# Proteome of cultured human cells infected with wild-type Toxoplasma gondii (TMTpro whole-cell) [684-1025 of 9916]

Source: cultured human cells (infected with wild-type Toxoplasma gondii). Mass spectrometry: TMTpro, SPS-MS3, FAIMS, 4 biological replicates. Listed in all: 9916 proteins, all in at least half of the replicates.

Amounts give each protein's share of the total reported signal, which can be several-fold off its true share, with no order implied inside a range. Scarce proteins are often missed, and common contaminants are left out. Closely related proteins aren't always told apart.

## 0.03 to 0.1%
• ACIN1 – Apoptotic chromatin condensation inducer in the nucleus from Homo sapiens
• ALDH1B1 – Aldehyde dehydrogenase X, mitochondrial from Homo sapiens
• ATP5PD – ATP synthase peripheral stalk subunit d, mitochondrial from Homo sapiens
• BSG – Basigin from Homo sapiens
• CCAR2 – Cell cycle and apoptosis regulator protein 2 from Homo sapiens
• CCT6A – T-complex protein 1 subunit zeta from Homo sapiens
• DDT/DDTL – D-dopachrome decarboxylase from Homo sapiens
• EIF3A – Eukaryotic translation initiation factor 3 subunit A from Homo sapiens
• EXOSC10 – Exosome complex component 10 from Homo sapiens
• FKBP10 – Peptidyl-prolyl cis-trans isomerase FKBP10 from Homo sapiens
• G3BP1 – Ras GTPase-activating protein-binding protein 1 from Homo sapiens
• GFM1 – Elongation factor G, mitochondrial from Homo sapiens
• HADHB – Trifunctional enzyme subunit beta, mitochondrial from Homo sapiens
• HNRNPDL – Heterogeneous nuclear ribonucleoprotein D-like from Homo sapiens
• HNRNPUL1 – Heterogeneous nuclear ribonucleoprotein U-like protein 1 from Homo sapiens
• HYOU1 – Hypoxia up-regulated protein 1 from Homo sapiens
• JUNB – Transcription factor JunB from Homo sapiens
• KIF2C – Kinesin-like protein KIF2C from Homo sapiens
• KIF5B – Kinesin-1 heavy chain from Homo sapiens
• MTHFD1 – C-1-tetrahydrofolate synthase, cytoplasmic from Homo sapiens
• NDUFS1 – NADH-ubiquinone oxidoreductase 75 kDa subunit, mitochondrial from Homo sapiens
• NSA2 – Ribosome biogenesis protein NSA2 homolog from Homo sapiens
• PRPF19 – Pre-mRNA-processing factor 19 from Homo sapiens
• PSMC3 – 26S proteasome regulatory subunit 6A from Homo sapiens
• PYCR2 – Pyrroline-5-carboxylate reductase 2 from Homo sapiens
• RPL7 – Large ribosomal subunit protein uL30 from Homo sapiens
• SLIRP – SRA stem-loop-interacting RNA-binding protein, mitochondrial from Homo sapiens
• SMARCC1 – SWI/SNF complex subunit SMARCC1 from Homo sapiens
• SMC2 – Structural maintenance of chromosomes protein 2 from Homo sapiens
• SON – Protein SON from Homo sapiens
• SRRM2 – Serine/arginine repetitive matrix protein 2 from Homo sapiens
• SRSF9 – Serine/arginine-rich splicing factor 9 from Homo sapiens
• TAGLN2 – Transgelin-2 from Homo sapiens
• TGGT1_205558 – NAC domain-containing protein from Toxoplasma gondii
• TGGT1_212300 – Transmembrane protein from Toxoplasma gondii
• TGGT1_216730 – MCM2/3/5 family protein from Toxoplasma gondii
• TGGT1_218520 – Microneme protein MIC6 from Toxoplasma gondii
• TGGT1_236570 – Lysine decarboxylase family protein from Toxoplasma gondii
• TGGT1_237220 – DNA helicase from Toxoplasma gondii
• TGGT1_243950 – Prohibitin from Toxoplasma gondii
• TGGT1_244200 – 2-oxoglutarate dehydrogenase, mitochondrial from Toxoplasma gondii
• TGGT1_249990 – Microtubule-binding protein from Toxoplasma gondii
• TGGT1_251930 – Enoyl-acyl carrier reductase ENR from Toxoplasma gondii
• TGGT1_252220 – Hsp70-Hsp90 organising protein from Toxoplasma gondii
• TGGT1_253750 – PLU-1 family protein from Toxoplasma gondii
• TGGT1_258150 – Proteasome subunit alpha type from Toxoplasma gondii
• TGGT1_263520 – Microtubule associated protein SPM1 from Toxoplasma gondii
• TGGT1_268200 – RNA recognition motif-containing protein from Toxoplasma gondii
• TGGT1_282055 – protein-serine/threonine phosphatase from Toxoplasma gondii
• TGGT1_285510 – CHCH domain-containing protein from Toxoplasma gondii
• TGGT1_288830 – NADH:ubiquinone reductase (non-electrogenic) from Toxoplasma gondii
• TGGT1_289300 – methionine--tRNA ligase from Toxoplasma gondii
• TGGT1_290890 – Putative carbonyl reductase 1 from Toxoplasma gondii
• TGGT1_292920 – Putative heat shock protein 75 from Toxoplasma gondii
• TGGT1_293740 – Uncharacterized protein from Toxoplasma gondii
• TGGT1_294610 – Putative histone lysine methyltransferase, SET from Toxoplasma gondii
• TGGT1_306660 – RNA pseudouridine synthase superfamily protein from Toxoplasma gondii
• TGGT1_309810 – Ribosomal protein RPP2 from Toxoplasma gondii
• TGGT1_313010 – RNA helicase from Toxoplasma gondii
• TGGT1_313270 – Uncharacterized protein from Toxoplasma gondii
• TGGT1_315270 – Uncharacterized protein from Toxoplasma gondii
• TGGT1_315320 – SAG-related sequence SRS52A from Toxoplasma gondii
• TGGT1_320100 – RNA recognition motif-containing protein from Toxoplasma gondii
• UBTF – Nucleolar transcription factor 1 from Homo sapiens
• UQCRC1 – Cytochrome b-c1 complex subunit 1, mitochondrial from Homo sapiens

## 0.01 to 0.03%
• ABCF1 – ATP-binding cassette sub-family F member 1 from Homo sapiens
• ACADM – Medium-chain specific acyl-CoA dehydrogenase, mitochondrial from Homo sapiens
• ACAT1 – Acetyl-CoA acetyltransferase, mitochondrial from Homo sapiens
• ACLY – ATP-citrate synthase from Homo sapiens
• ACOT13 – Acyl-coenzyme A thioesterase 13 from Homo sapiens
• ACOT9 – Acyl-coenzyme A thioesterase 9, mitochondrial from Homo sapiens
• ACSL3 – Fatty acid CoA ligase Acsl3 from Homo sapiens
• ACTN1 – Alpha-actinin-1 from Homo sapiens
• ADNP – Activity-dependent neuroprotector homeobox protein from Homo sapiens
• AFG3L2 – Mitochondrial inner membrane m-AAA protease component AFG3L2 from Homo sapiens
• AGPS – Alkyldihydroxyacetonephosphate synthase, peroxisomal from Homo sapiens
• AP2B1 – AP-2 complex subunit beta from Homo sapiens
• ASPH – Aspartyl/asparaginyl beta-hydroxylase from Homo sapiens
• CALU – Calumenin from Homo sapiens
• CAPRIN1 – Caprin-1 from Homo sapiens
• CAPZB – F-actin-capping protein subunit beta from Homo sapiens
• CCDC86 – Coiled-coil domain-containing protein 86 from Homo sapiens
• CCT2 – T-complex protein 1 subunit beta from Homo sapiens
• CCT3 – T-complex protein 1 subunit gamma from Homo sapiens
• CCT4 – T-complex protein 1 subunit delta from Homo sapiens
• CDC73 – Parafibromin from Homo sapiens
• CFL1 – Cofilin-1 from Homo sapiens
• CHAMP1 – Chromosome alignment-maintaining phosphoprotein 1 from Homo sapiens
• CHCHD3 – MICOS complex subunit MIC19 from Homo sapiens
• CHERP – Calcium homeostasis endoplasmic reticulum protein from Homo sapiens
• CKB – Creatine kinase B-type from Homo sapiens
• CLPX – ATP-dependent clpX-like chaperone, mitochondrial from Homo sapiens
• COA7 – Cytochrome c oxidase assembly factor 7 from Homo sapiens
• COX4I1 – Cytochrome c oxidase subunit 4 isoform 1, mitochondrial from Homo sapiens
• COX5B – Cytochrome c oxidase subunit 5B, mitochondrial from Homo sapiens
• CTNNA1 – Catenin alpha-1 from Homo sapiens
• CTNNB1 – Catenin beta-1 from Homo sapiens
• DDX42 – ATP-dependent RNA helicase DDX42 from Homo sapiens
• DDX54 – ATP-dependent RNA helicase DDX54 from Homo sapiens
• DIDO1 – Death-inducer obliterator 1 from Homo sapiens
• DSG2 – Desmoglein-2 from Homo sapiens
• ECHS1 – Enoyl-CoA hydratase, mitochondrial from Homo sapiens
• ECI2 – Enoyl-CoA delta isomerase 2 from Homo sapiens
• EEF1G – Elongation factor 1-gamma from Homo sapiens
• EIF2S3/EIF2S3B – Eukaryotic translation initiation factor 2 subunit 3 from Homo sapiens
• EIF4B – Eukaryotic translation initiation factor 4B from Homo sapiens
• ELAVL1 – ELAV-like protein 1 from Homo sapiens
• ETFA – Electron transfer flavoprotein subunit alpha, mitochondrial from Homo sapiens
• FAM136A – Protein FAM136A from Homo sapiens
• FASN – Fatty acid synthase from Homo sapiens
• FUBP3 – Far upstream element-binding protein 3 from Homo sapiens
• GALNT2 – Polypeptide N-acetylgalactosaminyltransferase 2 from Homo sapiens
• GAP45 – GAP45 protein from Toxoplasma gondii
• GATAD2A – Transcriptional repressor p66-alpha from Homo sapiens
• GNAS/GNAL – Guanine nucleotide-binding protein G(s) subunit alpha isoforms short from Homo sapiens
• GOLGA2 – Golgin subfamily A member 2 from Homo sapiens
• GOT2 – Aspartate aminotransferase, mitochondrial from Homo sapiens
• H3-7 – Histone H3-7 from Homo sapiens
• HCFC1 – Host cell factor 1 from Homo sapiens
• HDLBP – Vigilin from Homo sapiens
• HK1 – Hexokinase-1 from Homo sapiens
• HNRNPH3 – Heterogeneous nuclear ribonucleoprotein H3 from Homo sapiens
• HNRNPUL2 – Heterogeneous nuclear ribonucleoprotein U-like protein 2 from Homo sapiens
• HSDL2 – Hydroxysteroid dehydrogenase-like protein 2 from Homo sapiens
• IARS2 – Isoleucine--tRNA ligase, mitochondrial from Homo sapiens
• IDH3A – Isocitrate dehydrogenase [NAD] subunit alpha, mitochondrial from Homo sapiens
• IGF2BP1 – Insulin-like growth factor 2 mRNA-binding protein 1 from Homo sapiens
• ITGAV – Integrin alpha-V from Homo sapiens
• KHDRBS1 – KH domain-containing, RNA-binding, signal transduction-associated protein 1 from Homo sapiens
• KIF20A – Kinesin-like protein KIF20A from Homo sapiens
• LAMP1 – Lysosome-associated membrane glycoprotein 1 from Homo sapiens
• LARS1 – Leucine--tRNA ligase, cytoplasmic from Homo sapiens
• LDHA – L-lactate dehydrogenase A chain from Homo sapiens
• LETM1 – Mitochondrial proton/calcium exchanger protein from Homo sapiens
• LRPAP1 – Alpha-2-macroglobulin receptor-associated protein from Homo sapiens
• LYAR – Cell growth-regulating nucleolar protein from Homo sapiens
• MRPL33 – Large ribosomal subunit protein bL33m from Homo sapiens
• MRPL53 – Large ribosomal subunit protein mL53 from Homo sapiens
• MRPS22 – Small ribosomal subunit protein mS22 from Homo sapiens
• MRPS7 – Small ribosomal subunit protein uS7m from Homo sapiens
• MRPS9 – Small ribosomal subunit protein uS9m from Homo sapiens
• MRTO4 – mRNA turnover protein 4 homolog from Homo sapiens
• NKRF – NF-kappa-B-repressing factor from Homo sapiens
• NOP16 – Nucleolar protein 16 from Homo sapiens
• NOP53 – Ribosome biogenesis protein NOP53 from Homo sapiens
• NSD2 – Histone-lysine N-methyltransferase NSD2 from Homo sapiens
• NSF – Vesicle-fusing ATPase from Homo sapiens
• NUP98 – Nuclear pore complex protein Nup98-Nup96 from Homo sapiens
• NXF1 – Nuclear RNA export factor 1 from Homo sapiens
• OAT – Ornithine aminotransferase, mitochondrial from Homo sapiens
• P4HA1 – Prolyl 4-hydroxylase subunit alpha-1 from Homo sapiens
• P4HA2 – Prolyl 4-hydroxylase subunit alpha-2 from Homo sapiens
• PBRM1 – Protein polybromo-1 from Homo sapiens
• PC – Pyruvate carboxylase, mitochondrial from Homo sapiens
• PCBP1 – Poly(rC)-binding protein 1 from Homo sapiens
• PDCD6IP – Programmed cell death 6-interacting protein from Homo sapiens
• PDHA1 – Pyruvate dehydrogenase E1 component subunit alpha, somatic form, mitochondrial from Homo sapiens
• PDIA5 – Protein disulfide-isomerase A5 from Homo sapiens
• PGAM1 – Phosphoglycerate mutase 1 from Homo sapiens
• PGRMC1 – Membrane-associated progesterone receptor component 1 from Homo sapiens
• PNPT1 – Polyribonucleotide nucleotidyltransferase 1, mitochondrial from Homo sapiens
• POLR1A – DNA-directed RNA polymerase I subunit RPA1 from Homo sapiens
• POLR1E – DNA-directed RNA polymerase I subunit RPA49 from Homo sapiens
• PPIF – Peptidyl-prolyl cis-trans isomerase F, mitochondrial from Homo sapiens
• PPP1R12A – Protein phosphatase 1 regulatory subunit 12A from Homo sapiens
• PRPF40A – Pre-mRNA-processing factor 40 homolog A from Homo sapiens
• PRRC2C – Protein PRRC2C from Homo sapiens
• PSAP – Prosaposin from Homo sapiens
• PSMA1 – Proteasome subunit alpha type-1 from Homo sapiens
• PSMD7 – 26S proteasome non-ATPase regulatory subunit 7 from Homo sapiens
• PUF60 – Poly(U)-binding-splicing factor PUF60 from Homo sapiens
• PUM3 – Pumilio homolog 3 from Homo sapiens
• RAB1A – Ras-related protein Rab-1A from Homo sapiens
• RBM19 – Probable RNA-binding protein 19 from Homo sapiens
• RBM25 – RNA-binding protein 25 from Homo sapiens
• RBM39 – RNA-binding protein 39 from Homo sapiens
• RBM4 – RNA-binding protein 4 from Homo sapiens
• RCC1 – Regulator of chromosome condensation from Homo sapiens
• RCN1 – Reticulocalbin-1 from Homo sapiens
• RPL10A – Large ribosomal subunit protein uL1 from Homo sapiens
• RPL13A/RPL13AP3 – Large ribosomal subunit protein uL13 from Homo sapiens
• RPL17 – Large ribosomal subunit protein uL22 from Homo sapiens
• RPL18 – Large ribosomal subunit protein eL18 from Homo sapiens
• RPL23A – Large ribosomal subunit protein uL23 from Homo sapiens
• RPL27A – Large ribosomal subunit protein uL15 from Homo sapiens
• RPL30 – Large ribosomal subunit protein eL30 from Homo sapiens
• RPLP0 – Large ribosomal subunit protein uL10 from Homo sapiens
• RPS12 – Small ribosomal subunit protein eS12 from Homo sapiens
• RPS13 – Small ribosomal subunit protein uS15 from Homo sapiens
• RPS15A – Small ribosomal subunit protein uS8 from Homo sapiens
• RPS18 – Small ribosomal subunit protein uS13 from Homo sapiens
• RPS25 – Small ribosomal subunit protein eS25 from Homo sapiens
• RRP12 – RRP12-like protein from Homo sapiens
• RRP1B – Ribosomal RNA processing protein 1 homolog B from Homo sapiens
• RRS1 – Ribosome biogenesis regulatory protein homolog from Homo sapiens
• RUVBL2 – RuvB-like 2 from Homo sapiens
• S100A11 – Protein S100-A11 from Homo sapiens
• SLC25A6 – ADP/ATP translocase 3 from Homo sapiens
• SMC4 – Structural maintenance of chromosomes protein 4 from Homo sapiens
• SMCHD1 – Structural maintenance of chromosomes flexible hinge domain-containing protein 1 from Homo sapiens
• SNRNP70 – U1 small nuclear ribonucleoprotein 70 kDa from Homo sapiens
• SNRPD3 – Small nuclear ribonucleoprotein Sm D3 from Homo sapiens
• SNW1 – SNW domain-containing protein 1 from Homo sapiens
• SSBP1 – Single-stranded DNA-binding protein, mitochondrial from Homo sapiens
• SUCLA2 – Succinate--CoA ligase [ADP-forming] subunit beta, mitochondrial from Homo sapiens
• SUCLG1 – Succinate--CoA ligase [ADP/GDP-forming] subunit alpha, mitochondrial from Homo sapiens
• SUGP2 – SURP and G-patch domain-containing protein 2 from Homo sapiens
• SUMF2 – Inactive C-alpha-formylglycine-generating enzyme 2 from Homo sapiens
• SURF6 – Surfeit locus protein 6 from Homo sapiens
• SYNCRIP – Heterogeneous nuclear ribonucleoprotein Q from Homo sapiens
• TCERG1 – Transcription elongation regulator 1 from Homo sapiens
• TCP1 – T-complex protein 1 subunit alpha from Homo sapiens
• TGGT1_202530 – aspartate--tRNA ligase from Toxoplasma gondii
• TGGT1_204340 – Transmembrane protein from Toxoplasma gondii
• TGGT1_205380 – fructose-bisphosphatase from Toxoplasma gondii
• TGGT1_206510 – Toxolysin TLN4 from Toxoplasma gondii
• TGGT1_206670 – RRM domain-containing protein from Toxoplasma gondii
• TGGT1_207640 – isoleucine--tRNA ligase from Toxoplasma gondii
• TGGT1_208450 – Protease inhibitor PI2 from Toxoplasma gondii
• TGGT1_208830 – Uncharacterized protein from Toxoplasma gondii
• TGGT1_211290 – Rhoptry protein ROP15 from Toxoplasma gondii
• TGGT1_213870 – ubiquitinyl hydrolase 1 from Toxoplasma gondii
• TGGT1_214270 – Eukaryotic translation initiation factor 5B from Toxoplasma gondii
• TGGT1_214840 – AP2 domain transcription factor AP2X-7 from Toxoplasma gondii
• TGGT1_215350 – Uncharacterized protein from Toxoplasma gondii
• TGGT1_215430 – Uncharacterized protein from Toxoplasma gondii
• TGGT1_216260 – Translation initiation factor eIF2B subunit gamma from Toxoplasma gondii
• TGGT1_217540 – RNA recognition motif-containing protein from Toxoplasma gondii
• TGGT1_218240 – Transmembrane protein from Toxoplasma gondii
• TGGT1_218780 – phosphoserine transaminase from Toxoplasma gondii
• TGGT1_219320 – acid phosphatase from Toxoplasma gondii
• TGGT1_219800 – Vacuolar proton pump subunit B from Toxoplasma gondii
• TGGT1_220860 – RNA helicase from Toxoplasma gondii
• TGGT1_221180 – Transmembrane protein from Toxoplasma gondii
• TGGT1_222170 – Dense-granule antigen DG32 from Toxoplasma gondii
• TGGT1_223390 – Putative activating signal cointegrator 1 complex subunit 3 family 1 ASCC3L1 from Toxoplasma gondii
• TGGT1_223840 – ATP citrate synthase from Toxoplasma gondii
• TGGT1_224900 – Putative adenylate kinase from Toxoplasma gondii
• TGGT1_227600 – Ribosomal protein RPL34 from Toxoplasma gondii
• TGGT1_227810 – Rhoptry kinase family protein ROP11 (Incomplete catalytic triad) from Toxoplasma gondii
• TGGT1_228120 – RFTS domain-containing protein from Toxoplasma gondii
• TGGT1_229650 – ubiquitinyl hydrolase 1 from Toxoplasma gondii
• TGGT1_230420 – P-type Ca(2+) transporter from Toxoplasma gondii
• TGGT1_230450 – GMP synthase [glutamine-hydrolyzing] from Toxoplasma gondii
• TGGT1_231440 – LsmAD domain-containing protein from Toxoplasma gondii
• TGGT1_232130 – Uncharacterized protein from Toxoplasma gondii
• TGGT1_232410 – PDI family protein from Toxoplasma gondii
• TGGT1_233140 – Deoxyuridine 5'-triphosphate nucleotidohydrolase from Toxoplasma gondii
• TGGT1_233500 – Triosephosphate isomerase from Toxoplasma gondii
• TGGT1_234190 – Serine hydroxymethyltransferase from Toxoplasma gondii
• TGGT1_234450 – Ribosomal protein RPS15A from Toxoplasma gondii
• TGGT1_235930 – Domain K-type RNA binding proteins family protein from Toxoplasma gondii
• TGGT1_235970 – protein-synthesizing GTPase from Toxoplasma gondii
• TGGT1_236910 – Putative U2 snRNP auxiliary factor from Toxoplasma gondii
• TGGT1_238950 – Putative fatty acyl-CoA desaturase from Toxoplasma gondii
• TGGT1_239260 – Histone H4 from Toxoplasma gondii
• TGGT1_240690 – S-adenosylmethionine synthase from Toxoplasma gondii
• TGGT1_243200 – Uncharacterized protein from Toxoplasma gondii
• TGGT1_243930 – Uncharacterized protein from Toxoplasma gondii
• TGGT1_244690 – Uncharacterized protein from Toxoplasma gondii
• TGGT1_245470 – Mitotic checkpoint protein, BUB3 family protein from Toxoplasma gondii
• TGGT1_246100 – Putative phosducin from Toxoplasma gondii
• TGGT1_246330 – CRAL/TRIO domain-containing protein from Toxoplasma gondii
• TGGT1_247450 – C3H1-type domain-containing protein from Toxoplasma gondii
• TGGT1_247460 – DNA sliding clamp PCNA from Toxoplasma gondii
• TGGT1_247760 – AMP-binding enzyme domain-containing protein from Toxoplasma gondii
• TGGT1_251540 – Dense granule protein GRA9 from Toxoplasma gondii
• TGGT1_254470 – Transmembrane protein from Toxoplasma gondii
• TGGT1_254880 – Alpha-galactosidase from Toxoplasma gondii
• TGGT1_256840 – Uncharacterized protein from Toxoplasma gondii
• TGGT1_258210 – DNA-directed RNA polymerase subunit beta from Toxoplasma gondii
• TGGT1_258580 – Rhoptry protein ROP17 from Toxoplasma gondii
• TGGT1_258870B – Transmembrane protein from Toxoplasma gondii
• TGGT1_262040 – Eukaryotic translation initiation factor 3 subunit K from Toxoplasma gondii
• TGGT1_262050 – Rhoptry kinase family protein ROP39 from Toxoplasma gondii
• TGGT1_262720 – Eukaryotic translation initiation factor 4C from Toxoplasma gondii
• TGGT1_262730 – non-specific serine/threonine protein kinase from Toxoplasma gondii
• TGGT1_262920 – Trypsin domain-containing protein from Toxoplasma gondii
• TGGT1_263060 – Proteasome/cyclosome repeat-containing protein from Toxoplasma gondii
• TGGT1_263320 – Uncharacterized protein from Toxoplasma gondii
• TGGT1_263730 – Glycerol-3-phosphate dehydrogenase from Toxoplasma gondii
• TGGT1_264610 – RNA recognition motif-containing protein from Toxoplasma gondii
• TGGT1_265250 – RNA recognition motif-containing protein from Toxoplasma gondii
• TGGT1_266460 – Putative small ubiquitin family modifier from Toxoplasma gondii
• TGGT1_266640 – Acetyl-coenzyme A synthetase from Toxoplasma gondii
• TGGT1_267330 – Fumarate hydratase from Toxoplasma gondii
• TGGT1_269650 – FFD and TFG box motifs protein from Toxoplasma gondii
• TGGT1_270360 – Uncharacterized protein from Toxoplasma gondii
• TGGT1_271440 – NPL4 family protein from Toxoplasma gondii
• TGGT1_271810 – Putative lanp from Toxoplasma gondii
• TGGT1_273490 – Lengsin from Toxoplasma gondii
• TGGT1_273520 – Eukaryotic translation initiation factor 3 subunit E from Toxoplasma gondii
• TGGT1_275480 – Myb family DNA-binding domain-containing protein from Toxoplasma gondii
• TGGT1_277500 – Putative 26S proteasome regulatory subunit 7 from Toxoplasma gondii
• TGGT1_278050 – Putative proteasome subunit alpha type 1 from Toxoplasma gondii
• TGGT1_280380 – poly(ADP-ribose) glycohydrolase from Toxoplasma gondii
• TGGT1_280560 – Selenide, water dikinase from Toxoplasma gondii
• TGGT1_284540 – ATP synthase F1, delta subunit protein from Toxoplasma gondii
• TGGT1_286080 – Elongation factor 2 family protein from Toxoplasma gondii
• TGGT1_286590 – Microtubule associated protein SPM2 from Toxoplasma gondii
• TGGT1_286600 – Uncharacterized protein from Toxoplasma gondii
• TGGT1_288500 – FAD Malate-dehydrogenase (MDH-FAD) from Toxoplasma gondii
• TGGT1_288860 – RuvB-like helicase from Toxoplasma gondii
• TGGT1_289970 – Uncharacterized protein from Toxoplasma gondii
• TGGT1_290040 – L-dopachrome isomerase from Toxoplasma gondii
• TGGT1_291950 – RNA recognition motif-containing protein from Toxoplasma gondii
• TGGT1_293340 – Putative ran binding family protein 1 from Toxoplasma gondii
• TGGT1_293670 – Transcription elongation factor A TFIIS from Toxoplasma gondii
• TGGT1_294350 – DEAD/DEAH box helicase domain-containing protein from Toxoplasma gondii
• TGGT1_295710 – HECT-type E3 ubiquitin transferase from Toxoplasma gondii
• TGGT1_297745 – NUP210 Ig-like domain-containing protein from Toxoplasma gondii
• TGGT1_297810 – Uncharacterized protein from Toxoplasma gondii
• TGGT1_300190 – Ribosomal protein RPL37A from Toxoplasma gondii
• TGGT1_300200 – Histone H2A from Toxoplasma gondii
• TGGT1_304760 – RNA recognition motif-containing protein from Toxoplasma gondii
• TGGT1_305050 – Calmodulin from Toxoplasma gondii
• TGGT1_305290 – Putative vacuolar atp synthase subunit e from Toxoplasma gondii
• TGGT1_310010 – Rhoptry neck protein RON1 from Toxoplasma gondii
• TGGT1_310050 – RNA recognition motif-containing protein from Toxoplasma gondii
• TGGT1_310070 – Putative methyltransferase from Toxoplasma gondii
• TGGT1_312270 – Rhoptry protein ROP13 from Toxoplasma gondii
• TGGT1_312600 – Heat shock protein HSP21 from Toxoplasma gondii
• TGGT1_313140 – isocitrate dehydrogenase (NADP(+)) from Toxoplasma gondii
• TGGT1_314740 – PSP protein from Toxoplasma gondii
• TGGT1_314820 – Putative atp synthase F1, epsilon subunit from Toxoplasma gondii
• TGGT1_315490 – Rhoptry protein ROP10 from Toxoplasma gondii
• TGGT1_318310 – Transketolase from Toxoplasma gondii
• TGGT1_320210 – Pre-mRNA-processing factor 19 from Toxoplasma gondii
• TIMM44 – Mitochondrial import inner membrane translocase subunit TIM44 from Homo sapiens
• TKT – Transketolase from Homo sapiens
• TMED10 – Transmembrane emp24 domain-containing protein 10 from Homo sapiens
• TOP2B – DNA topoisomerase 2-beta from Homo sapiens
• TPM2 – Tropomyosin 2 from Homo sapiens
• TPM4 – Tropomyosin alpha-4 chain from Homo sapiens
• TRMT10C – tRNA methyltransferase 10 homolog C from Homo sapiens
• UBA1 – Ubiquitin-like modifier-activating enzyme 1 from Homo sapiens
• UQCRB – Cytochrome b-c1 complex subunit 7 from Homo sapiens
• UQCRC2 – Cytochrome b-c1 complex subunit 2, mitochondrial from Homo sapiens
• VCL – Vinculin from Homo sapiens
• WBP11 – WW domain-binding protein 11 from Homo sapiens
• XRCC5 – X-ray repair cross-complementing protein 5 from Homo sapiens
• ZFR – Zinc finger RNA-binding protein from Homo sapiens